Protein content of human scalp hair shafts, pigmented and grey hairs pooled

Four-milligram portions of cranial hair shafts were digested and analysed by mass spectrometry, with pigmented and non-pigmented (grey) hairs from the same donors pooled. The hair shaft is a dead, heavily cross-linked structure made mostly of hair-specific keratins embedded in a matrix of keratin-associated proteins. The study was designed for proteomic genotyping, which infers a donor's DNA variants from amino-acid-variant peptides detected in the protein.

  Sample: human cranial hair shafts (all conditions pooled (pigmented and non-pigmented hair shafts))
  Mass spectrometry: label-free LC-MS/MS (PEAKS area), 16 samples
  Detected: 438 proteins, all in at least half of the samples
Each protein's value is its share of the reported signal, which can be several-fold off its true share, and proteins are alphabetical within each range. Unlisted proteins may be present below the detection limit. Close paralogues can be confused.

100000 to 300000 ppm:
KRT31 (Keratin, type I cuticular Ha1); KRT85 (Keratin, type II cuticular Hb5).

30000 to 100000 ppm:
KRT33A (Keratin, type I cuticular Ha3-I); KRT33B (Keratin, type I cuticular Ha3-II); KRT86 (Keratin, type II cuticular Hb6); KRTAP1-1 (Keratin-associated protein 1-1); KRTAP1-3 (Keratin-associated protein 1-3); KRTAP1-5 (Keratin-associated protein 1-5); KRTAP3-1 (Keratin-associated protein 3-1).

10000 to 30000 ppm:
KRT32 (Keratin, type I cuticular Ha2); KRT35 (Keratin, type I cuticular Ha5); KRT75 (Keratin, type II cytoskeletal 75); KRT82 (Keratin, type II cuticular Hb2); KRT83 (Keratin, type II cuticular Hb3); KRTAP11-1 (Keratin-associated protein 11-1); KRTAP3-2 (Keratin-associated protein 3-2); KRTAP3-3 (Keratin-associated protein 3-3); KRTAP4-3 (Keratin-associated protein 4-3); KRTAP4-4 (Keratin-associated protein 4-4); KRTAP4-6 (Keratin-associated protein 4-6); KRTAP9-3 (Keratin-associated protein 9-3).

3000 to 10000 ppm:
DSP (Desmoplakin); H4C1 (Histone H4); KRT39 (Keratin, type I cytoskeletal 39); KRT81 (Keratin, type II cuticular Hb1); KRTAP16-1 (Keratin-associated protein 16-1); KRTAP2-1 (Keratin-associated protein 2-1); KRTAP4-2 (Keratin-associated protein 4-2); KRTAP4-7 (Keratin-associated protein 4-7); KRTAP9-6 (Keratin-associated protein 9-6); KRTAP9-9 (Keratin-associated protein 9-9); S100A3 (Protein S100-A3); VSIG8 (V-set and immunoglobulin domain-containing protein 8).

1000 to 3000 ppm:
CALML3 (Calmodulin-like protein 3); DSG4 (Desmoglein-4); GAPDH (Glyceraldehyde-3-phosphate dehydrogenase); HEPHL1 (Ferroxidase HEPHL1); JUP (Junction plakoglobin); KRT1 (Keratin, type II cytoskeletal 1); KRT38 (Keratin, type I cuticular Ha8); KRTAP10-11 (Keratin-associated protein 10-11); KRTAP12-1 (Keratin-associated protein 12-1); KRTAP2-4 (Keratin-associated protein 2-4); KRTAP4-1 (Keratin-associated protein 4-1); KRTAP4-5 (Keratin-associated protein 4-5); KRTAP9-2 (Keratin-associated protein 9-2); KRTAP9-4 (Keratin-associated protein 9-4); KRTAP9-8 (Keratin-associated protein 9-8); LGALS3 (Galectin-3); LGALS7 (Galectin-7); PKP1 (Plakophilin-1); SELENBP1 (Methanethiol oxidase); SFN (14-3-3 protein sigma); TGM3 (Protein-glutamine gamma-glutamyltransferase E).

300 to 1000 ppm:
ACTB (Actin, cytoplasmic 1); ACTG1 (Actin, cytoplasmic 2); ANXA2 (Annexin); BLMH (Bleomycin hydrolase); CALHM4 (Calcium homeostasis modulator protein 4); DUSP14 (Dual specificity protein phosphatase 14); EEF1A1 (Elongation factor 1-alpha 1); FABP4 (Fatty acid-binding protein, adipocyte); H3-3A (Histone H3.3); H3C1 (Histone H3.1); H3C15 (Histone H3.2); HSPB1 (Heat shock protein beta-1); KRT10 (Keratin, type I cytoskeletal 10); KRT40 (Keratin, type I cytoskeletal 40); KRTAP10-12 (Keratin-associated protein 10-12); KRTAP10-3 (Keratin-associated protein 10-3); KRTAP10-7 (Keratin-associated protein 10-7); KRTAP12-2 (Keratin-associated protein 12-2).
KRTAP12-3 (Keratin-associated protein 12-3); KRTAP13-2 (Keratin-associated protein 13-2); KRTAP24-1 (Keratin-associated protein 24-1); KRTAP4-11 (Keratin-associated protein 4-11); LAP3 (Cytosol aminopeptidase); LRRC15 (Leucine-rich repeat-containing protein 15); LYG2 (Lysozyme g-like protein 2); PPIA (Peptidyl-prolyl cis-trans isomerase A); PRDX6 (Peroxiredoxin-6); TRIM29 (Tripartite motif-containing protein 29); UBB (Polyubiquitin-B).

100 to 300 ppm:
ACTA1 (Actin, alpha skeletal muscle); ALDH2 (Aldehyde dehydrogenase, mitochondrial); ATP5F1A (ATP synthase F(1) complex subunit alpha, mitochondrial); ATP5F1B (ATP synthase F(1) complex subunit beta, mitochondrial); CALML5 (Calmodulin-like protein 5); CRYAB (Alpha-crystallin B chain); CTNNB1 (Catenin beta-1); EEF2 (Elongation factor 2); ENO1 (Alpha-enolase); GGH (Gamma-glutamyl hydrolase); GPNMB (Transmembrane glycoprotein NMB); GSTP1 (Glutathione S-transferase P); H1-0 (Histone H1.0); H1-2 (Histone H1.2); H1-5 (Histone H1.5); H2BC12 (Histone H2B type 1-K); H3-7 (Histone H3-7).
HEXB (Beta-hexosaminidase subunit beta); HSPA2 (Heat shock-related 70 kDa protein 2); HSPA5 (Endoplasmic reticulum chaperone BiP); HSPA8 (Heat shock cognate 71 kDa protein); KRT2 (Keratin, type II cytoskeletal 2 epidermal); KRT36 (Keratin, type I cuticular Ha6); KRT37 (Keratin, type I cuticular Ha7); KRT5 (Keratin, type II cytoskeletal 5); KRT80 (Keratin, type II cytoskeletal 80); KRTAP10-8 (Keratin-associated protein 10-8); KRTAP10-9 (Keratin-associated protein 10-9); KRTAP13-1 (Keratin-associated protein 13-1); KRTAP26-1 (Keratin-associated protein 26-1); KRTAP4-9 (Keratin-associated protein 4-9); KRTAP8-1 (Keratin-associated protein 8-1); KRTAP9-7 (Keratin-associated protein 9-7); LY6G6D (Lymphocyte antigen 6 complex locus protein G6d).
MDH2 (Malate dehydrogenase, mitochondrial); MIF (Macrophage migration inhibitory factor); NEU2 (Sialidase-2); PGK1 (Phosphoglycerate kinase 1); PKP3 (Plakophilin-3); PLCD1 (1-phosphatidylinositol 4,5-bisphosphate phosphodiesterase delta-1); PSAP (Prosaposin); S100A6 (Protein S100-A6); S100A9 (Protein S100-A9); SERPINB13 (Serpin B13); SERPINB5 (Serpin B5); TCHH (Trichohyalin); TPI1 (Triosephosphate isomerase); TXN (Thioredoxin); VDAC2 (Voltage-dependent anion-selective channel protein 2).

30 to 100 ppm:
ACAA1 (3-ketoacyl-CoA thiolase peroxisomal); ACADVL (Very long-chain specific acyl-CoA dehydrogenase, mitochondrial); ACP3 (Prostatic acid phosphatase); ACTBL2 (Beta-actin-like protein 2); AHNAK (Neuroblast differentiation-associated protein AHNAK); APOD (Apolipoprotein D); CALM2 (Calmodulin-2); CFL1 (Cofilin 1 (Non-muscle) isoform CRA_a); CKMT1A (Creatine kinase U-type, mitochondrial); CLIC3 (Chloride intracellular channel protein 3); COMT (Catechol O-methyltransferase); CRYBG1 (Beta/gamma crystallin domain-containing protein 1); CS (Citrate synthase); CSNK1E (Casein kinase I isoform epsilon); CSRP1 (Cysteine and glycine-rich protein 1); CTSD (Cathepsin D); DBI (Acyl-CoA-binding protein); DNAJB6 (DnaJ homolog subfamily B member 6); DSC3 (Desmocollin-3); EEF1G (Elongation factor 1-gamma); EFHD1 (EF-hand domain-containing protein D1); EIF4A1 (Eukaryotic initiation factor 4A-I); FABP5 (Fatty acid-binding protein 5).
GDPD3 (Lysophospholipase D GDPD3); GPRC5D (G-protein coupled receptor family C group 5 member D); GRN (Progranulin); H2BC11 (Histone H2B type 1-J); HNRNPA1 (Heterogeneous nuclear ribonucleoprotein A1); HNRNPA2B1 (Heterogeneous nuclear ribonucleoproteins A2/B1); HSD17B10 (3-hydroxyacyl-CoA dehydrogenase type-2); HSD17B4 (Peroxisomal multifunctional enzyme type 2); HSP90AA1 (Heat shock protein HSP 90-alpha); HSPE1 (10 kDa heat shock protein, mitochondrial); KRT9 (Keratin, type I cytoskeletal 9); KRTAP10-10 (Keratin-associated protein 10-10); KRTAP10-2 (Keratin-associated protein 10-2); KRTAP10-5 (Keratin-associated protein 10-5); KRTAP5-1 (Keratin-associated protein 5-1); KRTAP5-11 (Keratin-associated protein 5-11); KRTAP5-2 (Keratin-associated protein 5-2); KRTAP9-1 (Keratin-associated protein 9-1); LAMP1 (Lysosome-associated membrane glycoprotein 1); LAMP2 (Lysosome-associated membrane glycoprotein 2); LDHB (L-lactate dehydrogenase B chain); LGALS1 (Galectin-1); LMNA (Prelamin-A/C).
MACROH2A1 (Core histone macro-H2A.1); MED12L (Mediator of RNA polymerase II transcription subunit 12-like protein); NME1-NME2 (Nucleoside diphosphate kinase); NME2 (Nucleoside diphosphate kinase B); NUTF2 (Nuclear transport factor 2); PABPC1 (Polyadenylate-binding protein); PADI3 (Protein-arginine deiminase type-3); PGAM1 (Phosphoglycerate mutase 1); PKM (Pyruvate kinase PKM); PLD3 (5'-3' exonuclease PLD3); PLEC (Plectin); PLP2 (Proteolipid protein 2); PPL (Periplakin); PPP1CB (Serine/threonine-protein phosphatase PP1-beta catalytic subunit); PRDX2 (Peroxiredoxin-2); RAN (GTP-binding nuclear protein Ran); RPLP2 (Large ribosomal subunit protein P2); RPS4X (Small ribosomal subunit protein eS4, X isoform); RPSA (40S ribosomal protein SA); RTN4 (Reticulon); S100A10 (Protein S100-A10); S100A14 (Protein S100-A14); S100A16 (Protein S100-A16).
S100A8 (Protein S100-A8); SCYGR4 (Small cysteine and glycine repeat-containing protein 4); SLC25A5 (ADP/ATP translocase 2); SUN2 (SUN domain-containing protein 2); TAGLN2 (Transgelin-2); TUBA4A (Tubulin alpha-4A chain); TUBB2A (Tubulin beta-2A chain); TXNRD1 (Thioredoxin reductase 1 cytoplasmic); VCP (Transitional endoplasmic reticulum ATPase); VIM (Vimentin); YWHAB (14-3-3 protein beta/alpha); YWHAE (14-3-3 protein epsilon); YWHAZ (14-3-3 protein zeta/delta).

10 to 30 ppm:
ALDOA (Fructose-bisphosphate aldolase A); ANXA1 (Annexin A1); ARL8B (ADP-ribosylation factor-like protein 8B); ASS1 (Argininosuccinate synthase); C1QBP (Complement component 1 Q subcomponent-binding protein, mitochondrial); CAT (Catalase); CDH1 (Cadherin-1); CLTC (Clathrin heavy chain 1); CSNK1A1 (Casein kinase I isoform alpha).
CSNK1D (Casein kinase I isoform delta); CSTB (Cystatin-B); CTNNA1 (Catenin alpha-1); CTSB (Cathepsin B); CXADR (Coxsackievirus and adenovirus receptor); DDX39B (Spliceosome RNA helicase DDX39B); DNASE1L2 (Deoxyribonuclease-1-like 2); DYNLL1 (Dynein light chain); ECHDC1 (Ethylmalonyl-CoA decarboxylase).
EEF1B2 (Elongation factor 1-beta); EIF2S3B (Eukaryotic translation initiation factor 2 subunit 3B); EIF5A (Eukaryotic translation initiation factor 5A-1); ENGASE (Cytosolic endo-beta-N-acetylglucosaminidase); EZR (Ezrin); FAM83H (Protein FAM83H); FASN (Fatty acid synthase); FBP1 (Fructose-1 6-bisphosphatase 1); G6PD (Glucose-6-phosphate 1-dehydrogenase).
GDI2 (Rab GDP dissociation inhibitor beta); GGCT (Gamma-glutamylcyclotransferase); GJA1 (Gap junction alpha-1 protein); GSDMA (Gasdermin-A); H2AC14 (Histone H2A type 1-J); H2AC20 (Histone H2A type 2-C); H2AC25 (Histone H2A type 3); HADHA (Trifunctional enzyme subunit alpha, mitochondrial); HADHB (Trifunctional enzyme subunit beta mitochondrial).
HMGB1 (High mobility group protein B1); HNRNPH1 (Heterogeneous nuclear ribonucleoprotein H); HNRNPU (Heterogeneous nuclear ribonucleoprotein U); HSPD1 (60 kDa heat shock protein, mitochondrial); IDH3A (Isocitrate dehydrogenase); KRT16 (Keratin, type I cytoskeletal 16); KRT24 (Keratin, type I cytoskeletal 24); KRT84 (Keratin, type II cuticular Hb4); KRTAP5-3 (Keratin-associated protein 5-3).
LDHA (L-lactate dehydrogenase A chain); LMNB1 (Lamin-B1); LYPLA1 (Acyl-protein thioesterase 1); M0QZK8 (gamma-glutamylcyclotransferase); MEMO1 (Protein MEMO1); MT-CO2 (Cytochrome c oxidase subunit 2); P4HB (Protein disulfide-isomerase); PARK7 (Parkinson disease protein 7); PCBP1 (Poly(rC)-binding protein 1).
PDCD6 (HCG1985580 isoform CRA_c); PDIA3 (Protein disulfide-isomerase A3); PEBP1 (Phosphatidylethanolamine-binding protein 1); PFN1 (Profilin-1); PHB1 (Prohibitin 1); PHGDH (D-3-phosphoglycerate dehydrogenase); PITHD1 (PITH domain-containing protein 1); PRDX1 (Peroxiredoxin-1); PROCR (Endothelial protein C receptor).
RAB11B (Ras-related protein Rab-11B); RAB1A (Ras-related protein Rab-1A); RAB1C (Putative Ras-related protein Rab-1C); RAB7A (Ras-related protein Rab-7a); RAC1 (Ras-related C3 botulinum toxin substrate 1); RAC2 (Ras-related C3 botulinum toxin substrate 2); RAC3 (Ras-related C3 botulinum toxin substrate 3); RACK1 (Receptor of-activated protein C kinase 1); RIDA (2-iminobutanoate/2-iminopropanoate deaminase).
RPL12 (Large ribosomal subunit protein uL11); RPL13 (60S ribosomal protein L13); RPL7 (60S ribosomal protein L7); RPS12 (Small ribosomal subunit protein eS12); RPS13 (40S ribosomal protein S13); RPS16 (40S ribosomal protein S16); RPS2 (40S ribosomal protein S2); RPS20 (Small ribosomal subunit protein uS10); RPS25 (Small ribosomal subunit protein eS25).
RPS3 (40S ribosomal protein S3); RPS9 (40S ribosomal protein S9); SFPQ (Splicing factor, proline- and glutamine-rich); SLC25A3 (Phosphate carrier protein mitochondrial); SLC25A6 (ADP/ATP translocase 3); SOD1 (Superoxide dismutase [Cu-Zn]); SPINT1 (Kunitz-type protease inhibitor 1); TGM1 (Protein-glutamine gamma-glutamyltransferase K); TUBA1A (Tubulin alpha-1A chain).
TUBB4B (Tubulin beta-4B chain); UFM1 (Ubiquitin-fold modifier 1); VDAC1 (Non-selective voltage-gated ion channel VDAC1); YWHAQ (14-3-3 protein theta).

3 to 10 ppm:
ABCD1 (ATP-binding cassette sub-family D member 1); ACOX1 (Peroxisomal acyl-coenzyme A oxidase 1); ACTN1 (Alpha-actinin-1); ALDH3A2 (Fatty aldehyde dehydrogenase); ARF1 (ADP-ribosylation factor 1); ASAH1 (Acid ceramidase); ATG9B (Autophagy-related protein 9B); ATOX1 (Copper transport protein ATOX1); ATP6V1B2 (V-type proton ATPase subunit B brain isoform); BCAP31 (B-cell receptor-associated protein 31); CANX (Calnexin); CAPN12 (Calpain-12); CD9 (Tetraspanin); CLIC1 (Chloride intracellular channel protein 1); COX5A (Cytochrome c oxidase subunit 5A, mitochondrial); CTNND1 (Catenin delta-1); CYCS (Cytochrome c); DDX39A (ATP-dependent RNA helicase DDX39A); FAHD1 (Oxaloacetate tautomerase FAHD1, mitochondrial); FH (Fumarate hydratase, mitochondrial); GM2A (Ganglioside GM2 activator); GOT2 (Aspartate aminotransferase, mitochondrial); GPI (Glucose-6-phosphate isomerase); H2AZ1 (Histone H2A.Z); HAGH (Hydroxyacylglutathione hydrolase mitochondrial); HINT1 (Histidine triad nucleotide-binding protein 1).
HNRNPA3 (Heterogeneous nuclear ribonucleoprotein A3); HNRNPH2 (Heterogeneous nuclear ribonucleoprotein H2); HNRNPH3 (Heterogeneous nuclear ribonucleoprotein H3); HSP90AB1 (Heat shock protein HSP 90-beta); HSP90B1 (Endoplasmin); HSPA1A (Heat shock 70 kDa protein 1A); HSPA9 (Stress-70 protein, mitochondrial); IDH2 (Isocitrate dehydrogenase); KRT14 (Keratin, type I cytoskeletal 14); KRT17 (Keratin, type I cytoskeletal 17); KRT23 (Keratin, type I cytoskeletal 23); KRT6A (Keratin, type II cytoskeletal 6A); MDH1 (Malate dehydrogenase cytoplasmic); METAP2 (Methionine aminopeptidase 2); MSN (Moesin); NPC1 (NPC intracellular cholesterol transporter 1); OTUB1 (Ubiquitin thioesterase OTUB1); OTUB2 (Ubiquitin thioesterase OTUB2); PDIA6 (Protein disulfide-isomerase A6); PHB2 (Prohibitin-2); PLA2G2E (Group IIE secretory phospholipase A2); PLB1 (Phospholipase B1, membrane-associated); PPIB (Peptidyl-prolyl cis-trans isomerase B); PPME1 (Protein phosphatase methylesterase 1); PPP2CB (Serine/threonine-protein phosphatase 2A catalytic subunit beta isoform); PTBP1 (Polypyrimidine tract-binding protein 1).
RBM14 (RNA-binding protein 14); RNASET2 (Ribonuclease T2 isoform CRA_c); RNH1 (Ribonuclease inhibitor); RPL15 (Ribosomal protein L15); RPL23 (60S ribosomal protein L23); RPL3 (60S ribosomal protein L3); RPL7A (60S ribosomal protein L7a); RPLP1 (Large ribosomal subunit protein P1); RPS18 (40S ribosomal protein S18); RPS26 (Small ribosomal subunit protein eS26); RPS3A (40S ribosomal protein S3a); RPS7 (Small ribosomal subunit protein eS7); RPS8 (40S ribosomal protein S8); S100A11 (Protein S100-A11); S100A7 (Protein S100-A7); SARS1 (Serine--tRNA ligase, cytoplasmic); SCYGR2 (Small cysteine and glycine repeat-containing protein 2); SCYGR6 (Small cysteine and glycine repeat-containing protein 6); SEC23B (Protein transport protein SEC23); SLC40A1 (Ferroportin); SRSF3 (Serine/arginine-rich-splicing factor 3); TARS1 (Threonine--tRNA ligase 1, cytoplasmic); TKT (Transketolase); TMED10 (Transmembrane emp24 domain-containing protein 10); TOLLIP (Toll-interacting protein); TPT1 (Translationally-controlled tumor protein).
TUBB (Tubulin beta chain); TUFM (Elongation factor Tu, mitochondrial); UBE2D3 (Ubiquitin-conjugating enzyme E2 D3); UQCRC1 (Cytochrome b-c1 complex subunit 1, mitochondrial); YWHAG (14-3-3 protein gamma).

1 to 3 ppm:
ACTN4 (Alpha-actinin-4); ASPRV1 (Retroviral-like aspartic protease 1); ATP2A2 (Sarcoplasmic/endoplasmic reticulum calcium ATPase 2); ATP5PD (ATP synthase subunit d mitochondrial); ATP6V0D1 (V-type proton ATPase subunit d 1); CAPZB (F-actin-capping protein subunit beta); CDC42 (Cell division control protein 42 homolog); CHAC1 (Glutathione-specific gamma-glutamylcyclotransferase 1); CPEB4 (Cytoplasmic polyadenylation element-binding protein 4); CST1 (Cystatin-SN); DDX3X (ATP-dependent RNA helicase DDX3X); DLST (Dihydrolipoyllysine-residue succinyltransferase component of 2-oxoglutarate dehydrogenase complex, mitochondrial); ECHS1 (Enoyl-CoA hydratase, mitochondrial); EIF3A (Eukaryotic translation initiation factor 3 subunit A); GARS1 (Glycine--tRNA ligase); GBA1 (Lysosomal acid glucosylceramidase); HCK (Tyrosine-protein kinase); HNRNPM (Heterogeneous nuclear ribonucleoprotein M); ILVBL (Acetolactate synthase-like protein); KRT27 (Keratin, type I cytoskeletal 27); KRT7 (Keratin, type II cytoskeletal 7); KRTAP4-16 (Keratin-associated protein 4-16); NONO (Non-POU domain-containing octamer-binding protein); PPA1 (Inorganic pyrophosphatase); PPP2R1B (Serine/threonine-protein phosphatase 2A 65 kDa regulatory subunit A beta isoform).
RPL14 (60S ribosomal protein L14); RPL17 (60S ribosomal protein L17); RPL18 (60S ribosomal protein L18); RPL4 (Large ribosomal subunit protein uL4); RPL6 (Large ribosomal subunit protein eL6); SDR16C5 (Epidermal retinol dehydrogenase 2); STX12 (Syntaxin-12); SYNCRIP (Synaptotagmin binding cytoplasmic RNA interacting protein isoform CRA_b); TECR (Very-long-chain enoyl-CoA reductase); TRIM25 (E3 ubiquitin/ISG15 ligase TRIM25); USP2 (Ubiquitin carboxyl-terminal hydrolase 2); VPS35 (Vacuolar protein sorting-associated protein 35); WNT3A (Protein Wnt-3a).

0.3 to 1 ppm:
ATG4B (Cysteine protease); ATP6V0A1 (V-type proton ATPase subunit a); DSTN (Destrin); GANAB (Neutral alpha-glucosidase AB); H2AC21 (Histone H2A type 2-B); IQGAP1 (Ras GTPase-activating-like protein IQGAP1); LMNB2 (Lamin-B2); PDLIM7 (PDZ and LIM domain protein 7); RTRAF (RNA transcription, translation and transport factor protein).

The hair cortex keratins KRT85 and KRT31 lead the list, followed by a large set of keratin-associated proteins from the KRTAP1, 3, 4 and 9 families, which form the sulfur-rich matrix between keratin filaments. Proteins typical of the hair shaft and its cuticle, such as S100A3, desmoglein-4 and VSIG8, rank high, as do desmosome components (desmoplakin, plakoglobin, plakophilin-1) left over from cell junctions of the keratinised cells. Ordinary cellular proteins such as ribosomal, mitochondrial and glycolytic enzymes are present only at trace levels, as expected for a fully cornified tissue. Values are each protein's share of total measured intensity, not absolute amounts. The replicates are repeated samples from only four donors.